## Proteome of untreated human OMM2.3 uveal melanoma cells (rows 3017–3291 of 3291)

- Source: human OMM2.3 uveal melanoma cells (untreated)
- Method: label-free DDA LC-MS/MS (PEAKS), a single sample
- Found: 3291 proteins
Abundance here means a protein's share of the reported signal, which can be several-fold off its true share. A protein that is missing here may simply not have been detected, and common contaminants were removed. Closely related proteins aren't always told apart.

3017. CHD1L, Chromodomain-helicase-DNA-binding protein 1-like; 3.3 ppm
3018. KDM3B, Lysine-specific demethylase 3B; 3.2 ppm
3019. RFX5, DNA-binding protein RFX5; 3.2 ppm
3020. PGM3, Phosphoacetylglucosamine mutase; 3.2 ppm
3021. THOC7, THO complex subunit 7; 3.2 ppm
3022. NFIX, Nuclear factor 1; 3.2 ppm
3023. AMPD2, AMP deaminase 2; 3.2 ppm
3024. SIRT5, NAD-dependent protein deacylase sirtuin-5, mitochondrial; 3.2 ppm
3025. CBS, Cystathionine beta-synthase; 3.2 ppm
3026. CDC40, Pre-mRNA-processing factor 17; 3.1 ppm
3027. STAT6, Signal transducer and activator of transcription; 3.1 ppm
3028. EXOC4, Exocyst complex component 4; 3.1 ppm
3029. SLC9A6, Sodium/hydrogen exchanger 6; 3.1 ppm
3030. KLC1, Kinesin light chain 1; 3.1 ppm
3031. DHPS, Deoxyhypusine synthase; 3.1 ppm
3032. MED14, Mediator of RNA polymerase II transcription subunit 14; 3.1 ppm
3033. CAST, Calpastatin; 3.1 ppm
3034. ILK, Scaffold protein ILK; 3.1 ppm
3035. HELLS, Lymphoid-specific helicase; 3.1 ppm
3036. WAPL, Wings apart-like protein homolog; 3.1 ppm
3037. KIF2C, Kinesin-like protein KIF2C; 3.1 ppm
3038. HERC4, Probable E3 ubiquitin-protein ligase HERC4; 3.1 ppm
3039. CUL2, Cullin-2; 3.1 ppm
3040. INTS5, Integrator complex subunit 5; 3 ppm
3041. SH3BP1, SH3 domain-binding protein 1; 3 ppm
3042. HLA-B, HLA class I histocompatibility antigen, B alpha chain; 3 ppm
3043. GUF1, Translation factor GUF1, mitochondrial; 3 ppm
3044. FBXO7, F-box only protein 7; 3 ppm
3045. RBPJ, Recombining binding protein suppressor of hairless; 3 ppm
3046. BRCC3, Lys-63-specific deubiquitinase BRCC36; 3 ppm
3047. INTS13, Integrator complex subunit 13; 3 ppm
3048. PPIL2, RING-type E3 ubiquitin-protein ligase PPIL2; 3 ppm
3049. PTP4A1, Protein tyrosine phosphatase type IVA 1; 3 ppm
3050. MSRA, Mitochondrial peptide methionine sulfoxide reductase; 2.9 ppm
3051. INTS6, Integrator complex subunit 6; 2.9 ppm
3052. USP8, Ubiquitin carboxyl-terminal hydrolase 8; 2.9 ppm
3053. OSBPL9, Oxysterol-binding protein-related protein 9; 2.9 ppm
3054. SALL4, Sal-like protein 4; 2.9 ppm
3055. UFC1, Ubiquitin-fold modifier-conjugating enzyme 1; 2.9 ppm
3056. VPS45, Vacuolar protein sorting-associated protein 45; 2.9 ppm
3057. CCNB1, G2/mitotic-specific cyclin-B1; 2.9 ppm
3058. SNX12, Sorting nexin-12; 2.9 ppm
3059. GINS3, DNA replication complex GINS protein PSF3; 2.9 ppm
3060. GOLGA5, Golgin subfamily A member 5; 2.8 ppm
3061. LPIN1, Phosphatidate phosphatase LPIN1; 2.8 ppm
3062. CBX4, E3 SUMO-protein ligase CBX4; 2.8 ppm
3063. MEMO1, Protein MEMO1; 2.8 ppm
3064. UBE2O, (E3-independent) E2 ubiquitin-conjugating enzyme; 2.8 ppm
3065. TK1, Thymidine kinase, cytosolic; 2.8 ppm
3066. BTAF1, TATA-binding protein-associated factor 172; 2.8 ppm
3067. IQGAP3, Ras GTPase-activating-like protein IQGAP3; 2.8 ppm
3068. CCDC93, Coiled-coil domain-containing protein 93; 2.7 ppm
3069. ACADS, Short-chain specific acyl-CoA dehydrogenase, mitochondrial; 2.7 ppm
3070. TCEAL4, Transcription elongation factor A protein-like 4; 2.7 ppm
3071. RABAC1, PRA1 family protein; 2.7 ppm
3072. CIP2A, Protein CIP2A; 2.7 ppm
3073. ECHDC1, Ethylmalonyl-CoA decarboxylase; 2.7 ppm
3074. EFHD1, EF-hand domain-containing protein D1; 2.7 ppm
3075. ELP1, Elongator complex protein 1; 2.7 ppm
3076. DYRK1A, Dual-specificity tyrosine-phosphorylation-regulated kinase 1A; 2.7 ppm
3077. GGA1, ADP-ribosylation factor-binding protein GGA1; 2.7 ppm
3078. MFN1, Mitofusin-1; 2.6 ppm
3079. CRYL1, Crystallin lambda 1 isoform CRA_c; 2.6 ppm
3080. CCNT1, Cyclin-T1; 2.6 ppm
3081. PTPN11, Tyrosine-protein phosphatase non-receptor type 11; 2.6 ppm
3082. TBC1D10B, TBC1 domain family member 10B; 2.6 ppm
3083. SLC27A4, Long-chain fatty acid transport protein 4; 2.6 ppm
3084. NEFH, Neurofilament heavy polypeptide; 2.6 ppm
3085. VPS36, Vacuolar protein-sorting-associated protein 36; 2.6 ppm
3086. FNBP4, Formin-binding protein 4; 2.6 ppm
3087. USP24, Ubiquitin carboxyl-terminal hydrolase 24; 2.6 ppm
3088. ATP9A, Probable phospholipid-transporting ATPase IIA; 2.6 ppm
3089. DHRS4, Dehydrogenase/reductase SDR family member 4; 2.5 ppm
3090. EPS15, Epidermal growth factor receptor substrate 15; 2.5 ppm
3091. PSMG2, Proteasome assembly chaperone 2; 2.5 ppm
3092. CLASP1, CLIP-associating protein 1; 2.5 ppm
3093. DNAJB4, DnaJ homolog subfamily B member 4; 2.5 ppm
3094. ACAP2, Arf-GAP with coiled-coil, ANK repeat and PH domain-containing protein 2; 2.5 ppm
3095. TRIP11, Thyroid receptor-interacting protein 11; 2.5 ppm
3096. GLUD2, Glutamate dehydrogenase 2, mitochondrial; 2.5 ppm
3097. STX10, Syntaxin-10; 2.4 ppm
3098. CNBP, CCHC-type zinc finger nucleic acid binding protein; 2.4 ppm
3099. ARFGAP3, ADP-ribosylation factor GTPase-activating protein 3; 2.4 ppm
3100. MAP2K1, Dual specificity mitogen-activated protein kinase kinase 1; 2.4 ppm
3101. ERCC4, DNA repair endonuclease XPF; 2.4 ppm
3102. PSMD9, 26S proteasome non-ATPase regulatory subunit 9; 2.4 ppm
3103. MGAT5, Alpha-1,6-mannosylglycoprotein 6-beta-N-acetylglucosaminyltransferase A; 2.4 ppm
3104. GTPBP3, 5-taurinomethyluridine-[tRNA] synthase subunit GTPB3, mitochondrial; 2.4 ppm
3105. NT5E, 5'-nucleotidase; 2.4 ppm
3106. DBR1, Lariat debranching enzyme; 2.4 ppm
3107. RIPK1, Receptor-interacting serine/threonine-protein kinase 1; 2.3 ppm
3108. IDE, Insulin-degrading enzyme; 2.3 ppm
3109. ARID1B, AT-rich interactive domain-containing protein 1B; 2.3 ppm
3110. TNRC6B, Trinucleotide repeat-containing gene 6B protein; 2.3 ppm
3111. OSBPL3, Oxysterol-binding protein-related protein 3; 2.3 ppm
3112. VPS18, Vacuolar protein sorting-associated protein 18 homolog; 2.3 ppm
3113. RREB1, Ras-responsive element-binding protein 1; 2.3 ppm
3114. ALKBH5, RNA demethylase ALKBH5; 2.3 ppm
3115. MKRN2, Probable E3 ubiquitin-protein ligase makorin-2; 2.3 ppm
3116. NAA25, N-alpha-acetyltransferase 25, NatB auxiliary subunit; 2.3 ppm
3117. IGF1R, Tyrosine-protein kinase receptor; 2.2 ppm
3118. TES, Testin; 2.2 ppm
3119. ELMSAN1, ELM2 and SANT domain-containing protein 1; 2.2 ppm
3120. DNAJB14, DnaJ homolog subfamily B member 14; 2.2 ppm
3121. XPO6, Exportin-6; 2.2 ppm
3122. METTL15, Probable methyltransferase-like protein 15; 2.2 ppm
3123. EXOC2, Exocyst complex component 2; 2.2 ppm
3124. METTL14, N(6)-adenosine-methyltransferase non-catalytic subunit METTL14; 2.2 ppm
3125. FAM114A2, Protein FAM114A2; 2.2 ppm
3126. PARVB, Beta-parvin; 2.2 ppm
3127. XPO4, Exportin-4; 2.2 ppm
3128. NOM1, Nucleolar MIF4G domain-containing protein 1; 2.2 ppm
3129. RAB11FIP5, Rab11 family-interacting protein 5; 2.2 ppm
3130. MORF4L1, cDNA FLJ38504 fis clone HCHON2000156 highly similar to Mortality factor 4-like protein 1; 2.1 ppm
3131. PPIP5K2, Inositol hexakisphosphate and diphosphoinositol-pentakisphosphate kinase 2; 2.1 ppm
3132. STAT3, Signal transducer and activator of transcription 3; 2.1 ppm
3133. CLSPN, Claspin; 2.1 ppm
3134. CHD7, Chromodomain-helicase-DNA-binding protein 7; 2.1 ppm
3135. ZC3H7B, Zinc finger CCCH domain-containing protein 7B; 2.1 ppm
3136. TBX2, T-box transcription factor TBX2; 2.1 ppm
3137. TIGAR, Fructose-2,6-bisphosphatase TIGAR; 2.1 ppm
3138. SPATS2L, SPATS2-like protein; 2.1 ppm
3139. SVIL, Supervillin; 2.1 ppm
3140. KIF16B, Kinesin-like protein KIF16B; 2.1 ppm
3141. PIK3C3, Phosphatidylinositol 3-kinase catalytic subunit type 3; 2.1 ppm
3142. PIGA, Phosphatidylinositol N-acetylglucosaminyltransferase subunit A; 2.1 ppm
3143. UGGT2, UDP-glucose:glycoprotein glucosyltransferase 2; 2 ppm
3144. CSNK1G1, Casein kinase I isoform gamma-1; 2 ppm
3145. CREBBP, CREB-binding protein; 2 ppm
3146. FBXO22, F-box only protein 22; 2 ppm
3147. DPYSL3, Dihydropyrimidinase-related protein 3; 2 ppm
3148. PI4K2A, Phosphatidylinositol 4-kinase type 2-alpha; 2 ppm
3149. SREK1, Splicing regulatory glutamine/lysine-rich protein 1; 2 ppm
3150. TRMT5, tRNA (guanine(37)-N(1))-methyltransferase; 2 ppm
3151. SRCAP, Helicase SRCAP; 1.9 ppm
3152. A0A0C4DFX4, Snf2 related CREBBP activator protein; 1.9 ppm
3153. NHERF1, Na(+)/H(+) exchange regulatory cofactor NHE-RF1; 1.9 ppm
3154. NLN, Neurolysin mitochondrial; 1.9 ppm
3155. GNL3L, Guanine nucleotide-binding protein-like 3-like protein; 1.9 ppm
3156. CCNT2, Cyclin-T2; 1.9 ppm
3157. RSBN1, Lysine-specific demethylase 9; 1.9 ppm
3158. PTPN2, Tyrosine-protein phosphatase non-receptor type; 1.9 ppm
3159. LSM14B, Protein LSM14 homolog B; 1.8 ppm
3160. GALK1, Galactokinase; 1.8 ppm
3161. NHLRC2, NHL repeat-containing protein 2; 1.8 ppm
3162. BAG3, BAG family molecular chaperone regulator 3; 1.8 ppm
3163. NMD3, 60S ribosomal export protein NMD3; 1.8 ppm
3164. NCAPG2, Condensin-2 complex subunit G2; 1.7 ppm
3165. TBCD, Tubulin-specific chaperone D; 1.7 ppm
3166. RRM2, Ribonucleoside-diphosphate reductase subunit M2; 1.7 ppm
3167. HLA-F, HLA class I histocompatibility antigen, alpha chain F; 1.7 ppm
3168. RAB8B, Ras-related protein Rab-8B; 1.7 ppm
3169. GAK, Cyclin-G-associated kinase; 1.7 ppm
3170. YEATS2, YEATS domain-containing protein 2; 1.7 ppm
3171. CNOT9, CCR4-NOT transcription complex subunit 9; 1.6 ppm
3172. INPP5K, Inositol polyphosphate 5-phosphatase K; 1.6 ppm
3173. PRKCD, Protein kinase C delta type; 1.6 ppm
3174. SPEN, Msx2-interacting protein; 1.6 ppm
3175. STIM2, Stromal interaction molecule 2; 1.6 ppm
3176. EXOC3, Exocyst complex component 3; 1.6 ppm
3177. EXOC5, Exocyst complex component 5; 1.6 ppm
3178. PIN4, Peptidyl-prolyl cis-trans isomerase NIMA-interacting 4; 1.6 ppm
3179. LPP, Lipoma-preferred partner; 1.5 ppm
3180. RPP14, Ribonuclease P protein subunit p14; 1.5 ppm
3181. STRN3, Striatin-3; 1.5 ppm
3182. SPTBN4, Spectrin beta chain; 1.5 ppm
3183. SEPTIN3, Neuronal-specific septin-3; 1.5 ppm
3184. PIK3C2A, Phosphatidylinositol 4-phosphate 3-kinase C2 domain-containing subunit alpha; 1.5 ppm
3185. ERO1B, ERO1-like protein beta; 1.5 ppm
3186. ACTB, Actin, cytoplasmic 1; 1.5 ppm
3187. INTS9, Integrator complex subunit 9; 1.5 ppm
3188. FYN, Tyrosine-protein kinase Fyn; 1.5 ppm
3189. DNAJB2, DnaJ homolog subfamily B member 2; 1.5 ppm
3190. EXOC8, Exocyst complex component 8; 1.4 ppm
3191. AGO2, Protein argonaute-2; 1.4 ppm
3192. CEP97, Centrosomal protein of 97 kDa; 1.4 ppm
3193. TDRKH, Tudor and KH domain containing isoform CRA_a; 1.4 ppm
3194. RAB27A, Ras-related protein Rab-27A; 1.4 ppm
3195. ARFGEF2, Brefeldin A-inhibited guanine nucleotide-exchange protein 2; 1.4 ppm
3196. GOLM2, Protein GOLM2; 1.4 ppm
3197. PALMD, Palmdelphin; 1.3 ppm
3198. MYOF, Myoferlin; 1.3 ppm
3199. EAPP, E2F-associated phosphoprotein; 1.3 ppm
3200. RBM4B, RNA-binding protein 4B; 1.3 ppm
3201. SOS1, Son of sevenless homolog 1 (Drosophila) isoform CRA_d; 1.3 ppm
3202. VPS33A, Vacuolar protein sorting-associated protein 33A; 1.3 ppm
3203. BICD2, Protein bicaudal D homolog 2; 1.3 ppm
3204. PAK4, Serine/threonine-protein kinase PAK 4; 1.2 ppm
3205. NQO2, Ribosyldihydronicotinamide dehydrogenase [quinone]; 1.2 ppm
3206. PPM1B, Protein phosphatase 1B; 1.2 ppm
3207. DPP9, Dipeptidyl peptidase 9; 1.2 ppm
3208. NOL8, Nucleolar protein 8; 1.2 ppm
3209. ARNT, Aryl hydrocarbon receptor nuclear translocator; 1.2 ppm
3210. MCM3AP, Germinal-center associated nuclear protein; 1.2 ppm
3211. AGL, Glycogen debranching enzyme; 1.2 ppm
3212. ENTPD6, Ectonucleoside triphosphate diphosphohydrolase 6; 1.2 ppm
3213. GSDME, Gasdermin-E; 1.2 ppm
3214. BRD8, Bromodomain-containing protein 8; 1.2 ppm
3215. SLC35E1, Solute carrier family 35 member E1; 1.2 ppm
3216. NCOA6, Nuclear receptor coactivator 6; 1.1 ppm
3217. PLEKHA5, cDNA FLJ59284 highly similar to Pleckstrin homology domain-containing family A member 5; 1.1 ppm
3218. DIAPH2, Diaphanous homolog 2 (Drosophila) isoform CRA_c; 1.1 ppm
3219. APPL1, DCC-interacting protein 13-alpha; 1.1 ppm
3220. GPCPD1, Glycerophosphocholine phosphodiesterase GPCPD1; 1.1 ppm
3221. ZNF598, E3 ubiquitin-protein ligase ZNF598; 1.1 ppm
3222. TRAK2, Trafficking kinesin-binding protein 2; 1.1 ppm
3223. AHCYL2, Adenosylhomocysteinase 3; 1.1 ppm
3224. ARAP1, Arf-GAP with Rho-GAP domain, ANK repeat and PH domain-containing protein 1; 1.1 ppm
3225. PPP1R3D, Protein phosphatase 1 regulatory subunit 3D; 1.1 ppm
3226. COBLL1, Cordon-bleu protein-like 1; 1.1 ppm
3227. SMC6, Structural maintenance of chromosomes protein 6; 1.1 ppm
3228. ANAPC1, Anaphase-promoting complex subunit 1; 1.1 ppm
3229. EDC4, Enhancer of mRNA-decapping protein 4; 1.1 ppm
3230. DHRS7B, Dehydrogenase/reductase SDR family member 7B; 1 ppm
3231. CSTF2T, Cleavage stimulation factor subunit 2 tau variant; 1 ppm
3232. CCDC22, Coiled-coil domain-containing protein 22; 1 ppm
3233. EEFSEC, Selenocysteine-specific elongation factor; 0.99 ppm
3234. AKAP9, A-kinase anchor protein 9; 0.96 ppm
3235. OSBP, Oxysterol-binding protein 1; 0.96 ppm
3236. FKBP15, FK506-binding protein 15; 0.95 ppm
3237. ISOC1, Isochorismatase domain-containing protein 1; 0.94 ppm
3238. TRIOBP, TRIO and F-actin-binding protein; 0.93 ppm
3239. STAU2, Double-stranded RNA-binding protein Staufen homolog 2; 0.93 ppm
3240. ZNF622, Cytoplasmic 60S subunit biogenesis factor ZNF622; 0.93 ppm
3241. ASCC3, Activating signal cointegrator 1 complex subunit 3; 0.9 ppm
3242. EIF4G3, Eukaryotic translation initiation factor 4 gamma 3; 0.9 ppm
3243. ATG3, Ubiquitin-like-conjugating enzyme ATG3; 0.89 ppm
3244. INPP4B, Type II inositol 3 4-bisphosphate 4-phosphatase; 0.88 ppm
3245. PRELID3B, PRELI domain containing protein 3B; 0.88 ppm
3246. CDH19, Cadherin-19; 0.88 ppm
3247. NLE1, Notchless protein homolog 1; 0.86 ppm
3248. TMTC3, Protein O-mannosyl-transferase TMTC3; 0.85 ppm
3249. TNPO2, Transportin-2; 0.83 ppm
3250. PEX1, Peroxisome biogenesis factor 1 isoform CRA_c; 0.82 ppm
3251. WASH6P, WAS protein family homolog 6; 0.82 ppm
3252. SUPV3L1, ATP-dependent RNA helicase SUPV3L1, mitochondrial; 0.8 ppm
3253. ANAPC7, Anaphase-promoting complex subunit 7; 0.79 ppm
3254. PKD2, Polycystin-2; 0.79 ppm
3255. HSPB11, Intraflagellar transport protein 25 homolog; 0.79 ppm
3256. IFT25, Intraflagellar transport protein 25 homolog; 0.79 ppm
3257. FRYL, Protein furry homolog-like; 0.78 ppm
3258. DNPEP, Aspartyl aminopeptidase; 0.76 ppm
3259. GRIPAP1, GRIP1-associated protein 1; 0.73 ppm
3260. ETNK1, Ethanolamine kinase 1; 0.72 ppm
3261. PAPOLG, Poly(A) polymerase gamma; 0.71 ppm
3262. EPHB3, Ephrin type-B receptor 3; 0.68 ppm
3263. EPHB4, EPH receptor B4 isoform CRA_b; 0.68 ppm
3264. ADPGK, ADP-dependent glucokinase; 0.67 ppm
3265. TAX1BP3, Tax1-binding protein 3; 0.65 ppm
3266. ITSN1, Intersectin-1; 0.65 ppm
3267. BLTP3A, Bridge-like lipid transfer protein family member 3A; 0.64 ppm
3268. WASHC5, WASH complex subunit 5; 0.62 ppm
3269. OCRL, Inositol polyphosphate 5-phosphatase OCRL; 0.61 ppm
3270. MYL6B, Myosin light chain 6B; 0.59 ppm
3271. MED23, Mediator of RNA polymerase II transcription subunit 23; 0.59 ppm
3272. NUF2, Kinetochore protein Nuf2; 0.58 ppm
3273. GCC2, GRIP and coiled-coil domain-containing protein 2; 0.58 ppm
3274. HECTD1, E3 ubiquitin-protein ligase HECTD1; 0.56 ppm
3275. NCOR2, Nuclear receptor corepressor 2; 0.55 ppm
3276. SPTBN2, Spectrin beta chain, non-erythrocytic 2; 0.55 ppm
3277. ACBD3, Golgi resident protein GCP60; 0.54 ppm
3278. A0A1W2PRB8, Cofactor required for Sp1 transcriptional activation subunit 6; 0.51 ppm
3279. CEP135, Centrosomal protein of 135 kDa; 0.5 ppm
3280. TDRD3, Tudor domain-containing protein 3; 0.49 ppm
3281. SMARCA2, Probable global transcription activator SNF2L2; 0.49 ppm
3282. CHD2, Chromodomain-helicase-DNA-binding protein 2; 0.45 ppm
3283. MYO9B, Unconventional myosin-IXb; 0.41 ppm
3284. SEC24D, Protein transport protein Sec24D; 0.4 ppm
3285. GALNS, N-acetylgalactosamine-6-sulfatase; 0.37 ppm
3286. FBLN1, Fibulin-1; 0.36 ppm
3287. FSCN1, Fascin; 0.33 ppm
3288. CDC42BPB, Serine/threonine-protein kinase MRCK beta; 0.32 ppm
3289. RABL6, Rab-like protein 6; 0.3 ppm
3290. KIF1B, Kinesin-like protein KIF1B; 0.16 ppm
3291. SACS, Sacsin; 0.14 ppm